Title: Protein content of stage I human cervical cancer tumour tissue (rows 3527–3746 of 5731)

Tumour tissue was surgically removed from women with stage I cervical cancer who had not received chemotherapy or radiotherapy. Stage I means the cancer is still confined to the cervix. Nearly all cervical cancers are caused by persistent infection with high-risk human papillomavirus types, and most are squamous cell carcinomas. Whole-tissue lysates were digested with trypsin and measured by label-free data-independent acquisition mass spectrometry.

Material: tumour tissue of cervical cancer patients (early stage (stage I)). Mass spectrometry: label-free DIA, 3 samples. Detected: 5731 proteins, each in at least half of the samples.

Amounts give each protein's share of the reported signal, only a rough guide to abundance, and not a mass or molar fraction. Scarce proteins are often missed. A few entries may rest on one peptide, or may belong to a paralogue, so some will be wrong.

3527. TMEM70 (Transmembrane protein 70, mitochondrial) — 22 ppm
3528. EXOSC5 (Exosome complex component RRP46) — 21 ppm
3529. ENSG00000084774 — 21 ppm
3530. NUFIP2 (FMR1-interacting protein NUFIP2) — 21 ppm
3531. PANK4 (4'-phosphopantetheine phosphatase) — 21 ppm
3532. RNF114 (E3 ubiquitin-protein ligase RNF114) — 21 ppm
3533. OXA1L (Mitochondrial inner membrane protein OXA1L) — 21 ppm
3534. GALNT1 (Polypeptide N-acetylgalactosaminyltransferase 1) — 21 ppm
3535. UBE2H (Ubiquitin-conjugating enzyme E2 H) — 21 ppm
3536. DHRS4 (Dehydrogenase/reductase SDR family member 4) — 21 ppm
3537. ATP13A1 (Endoplasmic reticulum transmembrane helix translocase) — 21 ppm
3538. PPP2R5D (Serine/threonine-protein phosphatase 2A 56 kDa regulatory subunit delta isoform) — 21 ppm
3539. MRPS31 (Small ribosomal subunit protein mS31) — 21 ppm
3540. DAB2 (Disabled homolog 2) — 21 ppm
3541. SYAP1 (Synapse-associated protein 1) — 21 ppm
3542. PPP3CB (Serine/threonine-protein phosphatase 2B catalytic subunit beta isoform) — 21 ppm
3543. SLC4A1 (Band 3 anion transport protein) — 21 ppm
3544. TACC2 (Transforming acidic coiled-coil-containing protein 2) — 21 ppm
3545. PCYOX1L (Prenylcysteine oxidase 1-like) — 21 ppm
3546. GRK2 (Beta-adrenergic receptor kinase 1) — 21 ppm
3547. ENSG00000173531 — 21 ppm
3548. NADSYN1 (Glutamine-dependent NAD(+) synthetase) — 21 ppm
3549. ECHDC3 (Enoyl-CoA hydratase domain-containing protein 3, mitochondrial) — 21 ppm
3550. MYH7B (Myosin-7B) — 21 ppm
3551. RALB (Ras-related protein Ral-B) — 21 ppm
3552. HDHD2 (Haloacid dehalogenase-like hydrolase domain-containing protein 2) — 21 ppm
3553. BZW2 (eIF5-mimic protein 1) — 21 ppm
3554. VKORC1L1 (Vitamin K epoxide reductase complex subunit 1-like protein 1) — 21 ppm
3555. NCOR2 (Nuclear receptor corepressor 2) — 21 ppm
3556. NOC3L (Nucleolar complex protein 3 homolog) — 21 ppm
3557. NXF1 (Nuclear RNA export factor 1) — 21 ppm
3558. KYAT3 (Kynurenine--oxoglutarate transaminase 3) — 21 ppm
3559. DAXX (Death domain-associated protein 6) — 21 ppm
3560. OSBPL8 (Oxysterol-binding protein-related protein 8) — 21 ppm
3561. UBE2O ((E3-independent) E2 ubiquitin-conjugating enzyme) — 21 ppm
3562. PCM1 (Pericentriolar material 1 protein) — 21 ppm
3563. GAMT (Guanidinoacetate N-methyltransferase) — 21 ppm
3564. ASMTL (Probable bifunctional dTTP/UTP pyrophosphatase/methyltransferase protein) — 21 ppm
3565. PRKCI (Protein kinase C iota type) — 21 ppm
3566. CLDN1 (Claudin-1) — 21 ppm
3567. OSBPL3 (Oxysterol-binding protein-related protein 3) — 21 ppm
3568. MAGED2 (Melanoma-associated antigen D2) — 21 ppm
3569. RWDD1 (RWD domain-containing protein 1) — 21 ppm
3570. MPI (Mannose-6-phosphate isomerase) — 21 ppm
3571. DHX38 (Pre-mRNA-splicing factor ATP-dependent RNA helicase PRP16) — 21 ppm
3572. ABHD11 (sn-1-specific diacylglycerol lipase ABHD11) — 21 ppm
3573. IGF2BP2 (Insulin-like growth factor 2 mRNA-binding protein 2) — 21 ppm
3574. NHSL3 (NHS-like protein 3) — 21 ppm
3575. ABHD16A (Phosphatidylserine lipase ABHD16A) — 21 ppm
3576. VRK1 (Serine/threonine-protein kinase VRK1) — 21 ppm
3577. UBE2G1 (Ubiquitin-conjugating enzyme E2 G1) — 21 ppm
3578. NPTN (Neuroplastin) — 21 ppm
3579. AP1S2 (AP-1 complex subunit sigma-2) — 21 ppm
3580. SAP30BP (SAP30-binding protein) — 21 ppm
3581. NFU1 (NFU1 iron-sulfur cluster scaffold homolog, mitochondrial) — 21 ppm
3582. CCNY (Cyclin-Y) — 21 ppm
3583. PLCH2 (1-phosphatidylinositol 4,5-bisphosphate phosphodiesterase eta-2) — 21 ppm
3584. SEC24A (Protein transport protein Sec24A) — 21 ppm
3585. UNG (Uracil-DNA glycosylase) — 21 ppm
3586. AMDHD2 (N-acetylglucosamine-6-phosphate deacetylase) — 21 ppm
3587. SERPINB2 (Plasminogen activator inhibitor 2) — 21 ppm
3588. MAP1B (Microtubule-associated protein 1B) — 21 ppm
3589. RPAP3 (RNA polymerase II-associated protein 3) — 21 ppm
3590. CES2 (Cocaine esterase) — 21 ppm
3591. NDUFB7 (NADH dehydrogenase [ubiquinone] 1 beta subcomplex subunit 7) — 21 ppm
3592. SEL1L (Protein sel-1 homolog 1) — 21 ppm
3593. PRCC (Proline-rich protein PRCC) — 21 ppm
3594. MRPS18B (Small ribosomal subunit protein mS40) — 21 ppm
3595. PTPN12 (Tyrosine-protein phosphatase non-receptor type 12) — 21 ppm
3596. MGME1 (Mitochondrial genome maintenance exonuclease 1) — 21 ppm
3597. UAP1 (UDP-N-acetylhexosamine pyrophosphorylase) — 21 ppm
3598. LYAR (Cell growth-regulating nucleolar protein) — 21 ppm
3599. SSU72 (RNA polymerase II subunit A C-terminal domain phosphatase SSU72) — 21 ppm
3600. ARHGAP26 (Rho GTPase-activating protein 26) — 20 ppm
3601. CYB561D2 (Transmembrane reductase CYB561D2) — 20 ppm
3602. COMMD4 (COMM domain-containing protein 4) — 20 ppm
3603. FDFT1 (Squalene synthase) — 20 ppm
3604. PLSCR4 (Phospholipid scramblase 4) — 20 ppm
3605. COPZ2 (Coatomer subunit zeta-2) — 20 ppm
3606. CBR4 (3-oxoacyl-[acyl-carrier-protein] reductase) — 20 ppm
3607. CDC26 (Anaphase-promoting complex subunit CDC26) — 20 ppm
3608. DYM (Dymeclin) — 20 ppm
3609. CPSF2 (Cleavage and polyadenylation specificity factor subunit 2) — 20 ppm
3610. PAPOLA (Poly(A) polymerase alpha) — 20 ppm
3611. GID8 (Glucose-induced degradation protein 8 homolog) — 20 ppm
3612. VMA12 (Vacuolar ATPase assembly protein VMA12) — 20 ppm
3613. FNBP1L (Formin-binding protein 1-like) — 20 ppm
3614. VWF (von Willebrand factor) — 20 ppm
3615. LANCL2 (LanC-like protein 2) — 20 ppm
3616. ENSG00000132361 — 20 ppm
3617. C5 (Complement C5) — 20 ppm
3618. PPP2R5A (Serine/threonine-protein phosphatase 2A 56 kDa regulatory subunit alpha isoform) — 20 ppm
3619. PPP1R9B (Neurabin-2) — 20 ppm
3620. ERGIC3 (Endoplasmic reticulum-Golgi intermediate compartment protein 3) — 20 ppm
3621. PYCR2 (Pyrroline-5-carboxylate reductase 2) — 20 ppm
3622. ENSG00000161847 — 20 ppm
3623. CTSK (Cathepsin K) — 20 ppm
3624. SAA1 (Serum amyloid A-1 protein) — 20 ppm
3625. C12orf57 (Protein C10) — 20 ppm
3626. CFD (Complement factor D) — 20 ppm
3627. ENSG00000278845 — 20 ppm
3628. GINS2 (DNA replication complex GINS protein PSF2) — 20 ppm
3629. FZD6 (Frizzled-6) — 20 ppm
3630. VPS16 (Vacuolar protein sorting-associated protein 16 homolog) — 20 ppm
3631. GPRC5A (Retinoic acid-induced protein 3) — 20 ppm
3632. LDB1 (LIM domain-binding protein 1) — 20 ppm
3633. TRIP13 (Pachytene checkpoint protein 2 homolog) — 20 ppm
3634. CPQ (Carboxypeptidase Q) — 20 ppm
3635. KAT7 (Histone acetyltransferase KAT7) — 20 ppm
3636. UBXN7 (UBX domain-containing protein 7) — 20 ppm
3637. P4HA2 (Prolyl 4-hydroxylase subunit alpha-2) — 20 ppm
3638. MXRA5 (Matrix-remodeling-associated protein 5) — 20 ppm
3639. MRPL50 (Large ribosomal subunit protein mL50) — 20 ppm
3640. GNG2 (Guanine nucleotide-binding protein G(I)/G(S)/G(O) subunit gamma-2) — 20 ppm
3641. HACD2 (Very-long-chain (3R)-3-hydroxyacyl-CoA dehydratase 2) — 20 ppm
3642. ITGA3 (Integrin alpha-3) — 20 ppm
3643. DHRS1 (Dehydrogenase/reductase SDR family member 1) — 20 ppm
3644. LMOD1 (Leiomodin-1) — 20 ppm
3645. FRG1 (Protein FRG1) — 20 ppm
3646. MB21D2 (Nucleotidyltransferase MB21D2) — 20 ppm
3647. DGUOK (Deoxyguanosine kinase, mitochondrial) — 20 ppm
3648. PTK2 (Focal adhesion kinase 1) — 20 ppm
3649. YTHDC1 (YTH domain-containing protein 1) — 20 ppm
3650. VPS39 (Vam6/Vps39-like protein) — 20 ppm
3651. EPS8L1 (Epidermal growth factor receptor kinase substrate 8-like protein 1) — 20 ppm
3652. OPTN (Optineurin) — 20 ppm
3653. RAB27B (Ras-related protein Rab-27B) — 20 ppm
3654. SFRP2 (Secreted frizzled-related protein 2) — 20 ppm
3655. NCAPG (Condensin complex subunit 3) — 20 ppm
3656. NVL (Nuclear valosin-containing protein-like) — 20 ppm
3657. CASK (Peripheral plasma membrane protein CASK) — 20 ppm
3658. VPS18 (Vacuolar protein sorting-associated protein 18 homolog) — 20 ppm
3659. TMED3 (Transmembrane emp24 domain-containing protein 3) — 20 ppm
3660. POP7 (Ribonuclease P protein subunit p20) — 20 ppm
3661. TOR1A (Torsin-1A) — 20 ppm
3662. PECAM1 (Platelet endothelial cell adhesion molecule) — 20 ppm
3663. MED20 (Mediator of RNA polymerase II transcription subunit 20) — 20 ppm
3664. PLEKHA2 (Pleckstrin homology domain-containing family A member 2) — 20 ppm
3665. CC2D1A (Coiled-coil and C2 domain-containing protein 1A) — 20 ppm
3666. PGP (Glycerol-3-phosphate phosphatase) — 20 ppm
3667. PTRHD1 (Putative peptidyl-tRNA hydrolase PTRHD1) — 20 ppm
3668. EFNB1 (Ephrin-B1) — 20 ppm
3669. SNAPIN (SNARE-associated protein Snapin) — 20 ppm
3670. CCDC97 (Coiled-coil domain-containing protein 97) — 20 ppm
3671. CRIPT (Cysteine-rich PDZ-binding protein) — 20 ppm
3672. MRPL3 (Large ribosomal subunit protein uL3m) — 20 ppm
3673. EXOSC1 (Exosome complex component CSL4) — 20 ppm
3674. CHLSN (Protein cholesin) — 20 ppm
3675. STX18 (Syntaxin-18) — 20 ppm
3676. HSF1 (Heat shock factor protein 1) — 20 ppm
3677. PAAF1 (Proteasomal ATPase-associated factor 1) — 20 ppm
3678. NT5C3A (Cytosolic 5'-nucleotidase 3A) — 20 ppm
3679. PDP1 ([Pyruvate dehydrogenase [acetyl-transferring]]-phosphatase 1, mitochondrial) — 20 ppm
3680. SLC11A2 (Natural resistance-associated macrophage protein 2) — 20 ppm
3681. SIRT5 (NAD-dependent protein deacylase sirtuin-5, mitochondrial) — 20 ppm
3682. MRI1 (Methylthioribose-1-phosphate isomerase) — 20 ppm
3683. CDK4 (Cyclin-dependent kinase 4) — 20 ppm
3684. ESYT2 (Extended synaptotagmin-2) — 20 ppm
3685. BPI (Bactericidal permeability-increasing protein) — 20 ppm
3686. CDK13 (Cyclin-dependent kinase 13) — 20 ppm
3687. PRKAR2B (cAMP-dependent protein kinase type II-beta regulatory subunit) — 20 ppm
3688. WASHC4 (WASH complex subunit 4) — 20 ppm
3689. SULT1A1 (Sulfotransferase 1A1) — 20 ppm
3690. DNM1 (Dynamin-1) — 20 ppm
3691. PPP6R3 (Serine/threonine-protein phosphatase 6 regulatory subunit 3) — 20 ppm
3692. DCAKD (Dephospho-CoA kinase domain-containing protein) — 20 ppm
3693. COMMD6 (COMM domain-containing protein 6) — 20 ppm
3694. SRA1 (Steroid receptor RNA activator 1) — 20 ppm
3695. HK3 (Hexokinase-3) — 20 ppm
3696. FGD6 (FYVE, RhoGEF and PH domain-containing protein 6) — 20 ppm
3697. TAB1 (TGF-beta-activated kinase 1 and MAP3K7-binding protein 1) — 20 ppm
3698. IGF1R (Insulin-like growth factor 1 receptor) — 20 ppm
3699. ACSS2 (Acetyl-coenzyme A synthetase, cytoplasmic) — 19 ppm
3700. PFDN4 (Prefoldin subunit 4) — 19 ppm
3701. EXOSC7 (Exosome complex component RRP42) — 19 ppm
3702. HSPBP1 (Hsp70-binding protein 1) — 19 ppm
3703. SEC24B (Protein transport protein Sec24B) — 19 ppm
3704. INPP4B (Inositol polyphosphate 4-phosphatase type II) — 19 ppm
3705. ATG2A (Autophagy-related protein 2 homolog A) — 19 ppm
3706. NCSTN (Nicastrin) — 19 ppm
3707. SURF1 (Surfeit locus protein 1) — 19 ppm
3708. ABI2 (Abl interactor 2) — 19 ppm
3709. MRPS5 (Small ribosomal subunit protein uS5m) — 19 ppm
3710. COG3 (Conserved oligomeric Golgi complex subunit 3) — 19 ppm
3711. OSBPL11 (Oxysterol-binding protein-related protein 11) — 19 ppm
3712. MYO5B (Unconventional myosin-Vb) — 19 ppm
3713. SNRPB2 (U2 small nuclear ribonucleoprotein B'') — 19 ppm
3714. CMC2 (COX assembly mitochondrial protein 2 homolog) — 19 ppm
3715. EBNA1BP2 (Probable rRNA-processing protein EBP2) — 19 ppm
3716. MRPL24 (Large ribosomal subunit protein uL24m) — 19 ppm
3717. RIC8A (Chaperone Ric-8A) — 19 ppm
3718. PI4KA (Phosphatidylinositol 4-kinase alpha) — 19 ppm
3719. SNX27 (Sorting nexin-27) — 19 ppm
3720. SORL1 (Sortilin-related receptor) — 19 ppm
3721. GHITM (Growth hormone-inducible transmembrane protein) — 19 ppm
3722. MAGI2 (Membrane-associated guanylate kinase, WW and PDZ domain-containing protein 2) — 19 ppm
3723. YME1L1 (ATP-dependent zinc metalloprotease YME1L1) — 19 ppm
3724. IKBIP (Inhibitor of nuclear factor kappa-B kinase-interacting protein) — 19 ppm
3725. ACSF3 (Malonate--CoA ligase ACSF3, mitochondrial) — 19 ppm
3726. WDR6 (tRNA (34-2'-O)-methyltransferase regulator WDR6) — 19 ppm
3727. FADD (FAS-associated death domain protein) — 19 ppm
3728. NFYC (Nuclear transcription factor Y subunit gamma) — 19 ppm
3729. ACTR10 (Actin-related protein 10) — 19 ppm
3730. PTCD3 (Small ribosomal subunit protein mS39) — 19 ppm
3731. TCEAL3 (Transcription elongation factor A protein-like 3) — 19 ppm
3732. ENSG00000254685 — 19 ppm
3733. PM20D2 (Xaa-Arg dipeptidase) — 19 ppm
3734. NTPCR (Cancer-related nucleoside-triphosphatase) — 19 ppm
3735. GIT2 (ARF GTPase-activating protein GIT2) — 19 ppm
3736. PSME4 (Proteasome activator complex subunit 4) — 19 ppm
3737. LAMA2 (Laminin subunit alpha-2) — 19 ppm
3738. ITFG1 (T-cell immunomodulatory protein) — 19 ppm
3739. OGA (Protein O-GlcNAcase) — 19 ppm
3740. PEDS1 (Plasmanylethanolamine desaturase 1) — 19 ppm
3741. CDCP1 (CUB domain-containing protein 1) — 19 ppm
3742. AACS (Acetoacetyl-CoA synthetase) — 19 ppm
3743. COBLL1 (Cordon-bleu protein-like 1) — 19 ppm
3744. ALDH1A3 (Retinaldehyde dehydrogenase 3) — 19 ppm
3745. SCYL1 (N-terminal kinase-like protein) — 19 ppm
3746. ERC1 (ELKS/Rab6-interacting/CAST family member 1) — 19 ppm